Title: Histone acetyltransferase KAT5 (KAT5) in Homo sapiens

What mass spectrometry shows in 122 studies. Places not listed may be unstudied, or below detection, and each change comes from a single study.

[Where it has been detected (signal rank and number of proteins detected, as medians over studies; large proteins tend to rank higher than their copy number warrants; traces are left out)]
Merkel cell carcinoma xenograft tumor (Homo sapiens with Mus musculus); #2600 of 11000 (1 study)
HL-60 cells; #2100 of 3800 (1 study)
OVCAR-3 cells; #3100 of 7300 (1 study)
CD34+ hematopoietic stem/progenitor cells; #3100 of 7000 (1 study)
D283 Med cells; #3900 of 9600 (1 study)
CD4+ T cells; #3600 of 7700 (1 study)
OV231 cells; #3500 of 7200 (1 study)
iPSC-derived dopaminergic neurons; #3900 of 8800 (1 study)
kidney organoids; #2800 of 4200 (1 study)
endothelial colony forming cells; #4100 of 8300 (1 study)
pelvis bone marrow; #3300 of 5500 (1 study)
vertebra bone marrow; #3400 of 5400 (1 study)
KBM-7 cells; #4000 of 7500 (1 study)
PEO1 cells; #3700 of 6300 (1 study)
MOLM-13 cells; #4000 of 6600 (2 studies, 2200 to 5800)
hESC-derived organoids; #4200 of 7200 (1 study)
OV81.2 cells; #4300 of 7200 (1 study)
germinal vesicle oocytes; #3900 of 6000 (1 study)
THP-1 cells; #4000 of 6200 (1 study)
Jurkat cells; #4300 of 7100 (2 studies, 3600 to 5000)
HFFF-TERT fibroblasts (Homo sapiens with human cytomegalovirus); #4000 of 5800 (1 study)
U2OS cells; #4800 of 8000 (3 studies, 4300 to 5900)
MM.1S cells; #4700 of 7600 (2 studies, 4300 to 5000)
NALM-6 cells; #4800 of 8100 (1 study)
embryoid bodies; #5100 of 9000 (1 study)
HFFF-TERT fibroblasts; #4500 of 7000 (1 study)
TIG-3 cells; #4400 of 6700 (1 study)
HepG2 cells; #5200 of 9000 (2 studies, 3800 to 6500)
HFFF-TERT fibroblasts (Homo sapiens with Vaccinia virus); #4600 of 7200 (1 study)
CD8+ CAR-T cells; #4400 of 6400 (1 study)
embryonic stem cells; #5200 of 9000 (3 studies, 4900 to 6300)
HEK293T cells; #4900 of 7800 (5 studies, 3600 to 6300)
cancer cell lines; #4800 of 7300 (1 study)
fibroblasts; #4900 of 7600 (1 study)
induced pluripotent stem cells; #5000 of 8000 (5 studies, 4600 to 5800)
K562 cells; #4800 of 7300 (5 studies, 1900 to 5300)
BLM cells; #5000 of 7700 (1 study)
T-REx-293 cells; #5400 of 8900 (1 study)
SU.86.86 cells; #5100 of 7900 (1 study)
iPSC-derived neural cells; #5300 of 8300 (1 study)
mobilized peripheral blood CD34+ cells; #5300 of 8300 (1 study)
lentoid bodies; #5400 of 8700 (1 study)
leukemic stem/progenitor cells; #5100 of 7800 (1 study)
medulloblastoma; #5300 of 8200 (1 study)
HAP1 cells; #5100 of 7700 (2 studies, 4600 to 5700)
Flp-In T-REx 293 cells; #5300 of 8300 (1 study)
COR-L24 cells; #5400 of 8500 (1 study)
medulloblastoma tumor; #5300 of 8300 (1 study)
SK-MEL-147 cells; #5300 of 8000 (1 study)
foreskin fibroblasts; #5600 of 9000 (1 study)
BE(2)-C cells; #5100 of 7400 (1 study)
MDA-MB-231 cells; #5800 of 9400 (3 studies, 2700 to 6400)
MCF7 cells; #5300 of 8000 (3 studies, 4900 to 5400)
SEM cells; #5400 of 8100 (1 study)
trophectoderm-like cells; #5600 of 8600 (1 study)
KYSE-270 cells; #5500 of 8300 (1 study)
MD55A3 cells; #5400 of 7700 (1 study)
MAST109 cells; #5700 of 8700 (1 study)
SH-SY5Y cells; #5900 of 9000 (4 studies, 4800 to 6300)
HEK293 cells; #5800 of 8900 (7 studies, 700 to 6800)
LPS141 cells; #5700 of 8200 (1 study)
A549 cells (Homo sapiens with Influenza A virus); #5900 of 8800 (2 studies, 5800 to 6000)
Huh7 cells; #6600 of 11000 (1 study)
HT-1080 cells; #6000 of 8900 (1 study)
iPSC-derived cardiomyocytes; #6700 of 11000 (1 study)
NCI-H660 cells; #6200 of 9500 (1 study)
prostate cancer cells; #6400 of 9600 (1 study)
lymphoma cell lines; #6200 of 9100 (1 study)
Mast97 cells; #6100 of 8700 (1 study)
HCT116 cells; #6300 of 9000 (3 studies, 4700 to 7000)
LS180 cells; #7100 of 11000 (1 study)
MDA-MB-468 cells; #7200 of 11000 (1 study)

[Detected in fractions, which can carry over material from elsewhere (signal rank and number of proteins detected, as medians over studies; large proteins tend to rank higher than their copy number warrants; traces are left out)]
HEK293 cells, chromatin; #1300 of 4500 (1 study)

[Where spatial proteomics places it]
nucleus; NCI-H1568 cells, NCI-H1975 cells, NCI-H2009 cells, NCI-H727 cells, HEK293 cells, iNeurons
high-density nucleosol, including ribosome; MCF7 cells, U251 cells

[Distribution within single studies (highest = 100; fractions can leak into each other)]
fractions of neural stem cells: nucleus 100, whole 27, cytosol 13

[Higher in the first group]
cPDS vs untreated — human HEK293T cells — 1.9x (n=5)
NDUFA8 knockout vs wild type — human HEK293T cells — 2.1x (n=3)
MG132 vs DMSO in cysteine-free medium — human HEK293T cells — 1.8x (n=4)
day 6 vs day 0 of neuronal differentiation — H9 human embryonic stem cells differentiating into induced neurons by NGN2 induction — 1.4x (n=2)
iPSC 201B7 vs parental dermal fibroblasts — human induced pluripotent stem cells 201B7 vs human dermal fibroblasts HDF1388 in culture — 2x (n=3)
day 3 of neuronal differentiation vs undifferentiated iPSCs — human KOLF2.1J iPSCs differentiated into neurons in culture — 2.3x (n=5)
day 7 of neuronal differentiation vs undifferentiated iPSCs — human KOLF2.1J iPSCs differentiated into neurons in culture — 2.5x (n=5)
day 10 of neuronal differentiation vs undifferentiated iPSCs — human KOLF2.1J iPSCs differentiated into neurons in culture — 1.5x (n=5)
large cell neuroendocrine carcinoma vs adenocarcinoma — early-stage non-small cell lung cancer tumours — 1.3x (n=10)
ALKAL2 (24 h) vs untreated — human NB1 neuroblastoma cells — 1.5x (n=2)
compound T (48 h) vs DMSO — human PC3 cells — 1.6x (n=3)
day 8 vs day 0 of neuronal induction, 3D culture — human ReNcell neural stem cells differentiated into neurons — 2.6x (n=2)
day 18 vs day 0 of neuronal induction, 3D culture — human ReNcell neural stem cells differentiated into neurons — 3.5x (n=2)

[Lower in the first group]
6 Gy irradiation (48 h) vs untreated, in PBRM1 knockout cells — human 1BR3-hTERT immortalized fibroblasts — 1.8x (n=2)
EBV infection (4 days) vs uninfected — primary B cells isolated from human peripheral blood and cultured — 2.8x (n=3)
EBV infection (7 days) vs uninfected — primary B cells isolated from human peripheral blood and cultured — 3.4x (n=3)
EBV infection (14 days) vs uninfected — primary B cells isolated from human peripheral blood and cultured — 2.9x (n=3)
EBV infection (28 days) vs uninfected — primary B cells isolated from human peripheral blood and cultured — 2.7x (n=3)
HA-tagged Orf9b expression vs mock, in TOM70 knockdown cells — human HEK293 cells grown on galactose medium — quantified only in KD mock (n=4)
COX6B1 knockout vs wild type — human HEK293 cells — quantified only in Wild type (n=3)
NDUFB3 knockout vs wild type — human HEK293T cells — 2.9x (n=3)
14 days on 2D polystyrene vs day 0 — CD34-positive hematopoietic stem cells from mobilized peripheral blood of healthy donors, expanded in vitro — 2.5x (n=4)
14 days on 3D PDMS scaffolds vs day 0 — CD34-positive hematopoietic stem cells from mobilized peripheral blood of healthy donors, expanded in vitro — 2.7x (n=4)
induced hepatocytes vs iPSCs, both control — induced hepatocytes differentiated from human iPSCs in culture vs human induced pluripotent stem cells — quantified only in iPSC control (n=5)
day 60 vs day 5 of maturation, cTnC D65A mutant — human iPSC-derived cardiomyocytes — quantified only in D65A day 5 (n=3)
iPSC-derived endothelial cells (day 21) vs undifferentiated iPSCs — human iPSC-derived endothelial cells vs human induced pluripotent stem cells — 5.7x (n=3)
heat shock (1 h recovery) vs mock shock — NP-40-soluble proteins of human K562 cells — 1.5x (n=3)
palbociclib (7 days) vs DMSO, in serum-containing medium — human MDA-MB-231 breast cancer cells — 2.1x (n=2)
palbociclib (7 days) vs DMSO, serum-free medium for the last 24 h — human MDA-MB-231 breast cancer cells — 1.8x (n=3)
WEHI-092 (10 µM, 24 h) vs DMSO — human MDA-MB-231 breast cancer cells — 1.5x (n=5)
WEHI-092 (6 h) vs DMSO — human MDA-MB-231 breast cancer cells — 1.8x (n=5)
WEHI-092 (24 h) vs DMSO — human MDA-MB-231 breast cancer cells — 1.5x (n=5)
ALKAL2 with lorlatinib vs ALKAL2 alone, 24 h — human NB1 neuroblastoma cells — 1.6x (n=2)
5 uM brequinar (7 days) vs DMSO — human PaTu-8902 pancreatic cancer cells — 1.4x (n=3)
FT671 vs DMSO, undifferentiated — human SH-SY5Y neuroblastoma cells — 1.7x (n=3)
differentiation for 10 days vs undifferentiated, wild type — human SH-SY5Y neuroblastoma cells — 1.6x (n=3)
H2O2 (20 min) vs untreated — chromatin fraction of human U2OS cells — 1.6x (n=4)
H2O2 (60 min) vs untreated — chromatin fraction of human U2OS cells — 1.7x (n=4)
reconditioning with whole blood vs decellularized — tissue-engineered human veins — 1.6x (n=15)

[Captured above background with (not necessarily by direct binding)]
BirA*-GR pull-down vs BirA* alone, both with dexamethasone — BioID streptavidin pull-downs of BirA*-GR from human Flp-In T-REx 293 cells vs streptavidin pull-downs of BirA* control from human Flp-In T-REx 293 cells — quantified only in GR Dex (n=2)
base-edited endogenous p53-BirA* fusion vs uncut T2A-BirA* cells (no guide RNA) — streptavidin pull-downs from human HCT116 cells — 14x (n=3)
wild-type HA-N-MYC pull-down vs control pull-down — anti-HA pull-downs from human HEK293 cells — quantified only in WT N-MYC (n=2)
P44L HA-N-MYC pull-down vs control pull-down — anti-HA pull-downs from human HEK293 cells — quantified only in P44L N-MYC (n=2)
N-terminal BirA-PAX3-FOXO1 proximity labelling vs BirA alone — streptavidin pull-downs of biotinylated proteins from human HEK293T cells — 3.4x (n=4)
C-terminal BirA-PAX3-FOXO1 proximity labelling vs BirA alone — streptavidin pull-downs of biotinylated proteins from human HEK293T cells — 4.6x (n=4)
VPS72 antibody IP vs GFP antibody IP — native mononucleosome chromatin immunoprecipitates from human HEK293T cells — quantified only in VPS72 IP (n=2)
MAF short isoform-BioID2-HA pull-down vs myc-BioID2 alone — streptavidin pull-downs of biotinylated proteins from human MCF7 cells — 4.8x (n=2)
myc-BioID2-MAF short isoform pull-down vs myc-BioID2 alone — streptavidin pull-downs of biotinylated proteins from human MCF7 cells — 6.1x (n=2)
IRF9-TurboID vs TurboID-GFP, both with IFN-α2 for 120 min — streptavidin pull-downs of biotinylated proteins from human MRC-5/hTERT lung fibroblasts expressing TurboID fusions — quantified only in IRF9 120 min (n=3)
TurboID-TRIM52 pull-down vs TurboID-EGFP pull-down, both untreated — streptavidin pull-downs of biotinylated proteins from human RKO cells expressing TurboID-TRIM52 vs streptavidin pull-downs of biotinylated proteins from human RKO cells expressing TurboID-EGFP — 4.4x (n=3)

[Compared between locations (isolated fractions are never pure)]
nucleus vs cytosol, resting cells — Homo sapiens CD4+ T cells — 9.2x higher (n=3)
nuclear vs cytoplasmic fraction, mock-infected — Homo sapiens foreskin fibroblasts — quantified only in Nucleus mock (n=3)
nucleus vs whole cell input — human neural stem cells — 3.4x higher (n=4)
nucleus vs cytosol — human neural stem cells — 6.3x higher (n=4)

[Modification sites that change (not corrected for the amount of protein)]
S190 phosphorylation (Q92993): 30 min anti-IgM stimulation vs unstimulated, both with DMSO solvent — human BL-2 Burkitt lymphoma cells — 2.3x higher (n=2)
S190 phosphorylation (Q92993): 10% serum (10 min) vs untreated — human BT-474 cells — 46x higher (n=4)
S190 phosphorylation (Q92993): 10% serum (10 min) vs untreated — human DLD-1 cells — 170x higher (n=4)
S199 phosphorylation (Q92993): 30 min anti-IgM stimulation vs unstimulated, both with DMSO solvent — human BL-2 Burkitt lymphoma cells — 1.9x higher (n=2)
S199 phosphorylation (Q92993): vvDD-IL2 vaccinia virus infection vs mock — human PANC-1 pancreatic carcinoma cells — 1.6x higher (n=4)
S199 phosphorylation (Q92993): DYRK1A(WT)-SFB overexpression vs parental — human RPE-1 retinal pigment epithelial cells — 1.4x lower (n=4)
S199 phosphorylation (Q92993): LB-100 (4 µM, 12 h) vs untreated — human SW-480 colorectal adenocarcinoma cells — 2x lower (n=4)
S203 phosphorylation (Q92993): LB-100 (4 µM, 12 h) vs untreated — human SW-480 colorectal adenocarcinoma cells — 2.2x lower (n=4)
S86 phosphorylation (Q92993): SCF (30 min) vs untreated — human skin-derived mast cells cultured from skin — 1.8x lower (n=3)
S86 phosphorylation (Q92993): SCF (30 min) vs untreated — human skin-derived mast cells cultured from foreskin tissue — 1.8x lower (n=3)
S86 and/or S90 phosphorylation (Q92993): 10% serum (10 min) vs untreated — human cardiac myocytes (HCM) in culture — 2.1x lower (n=4)
S90 phosphorylation (Q92993): HBSS starvation (1 h) vs fed DMEM — human A549 cells — 2.2x lower (n=6)
T195 and/or S202 phosphorylation (Q92993): 30 min anti-IgM stimulation vs unstimulated, both with DMSO solvent — human BL-2 Burkitt lymphoma cells — 4.9x higher (n=2)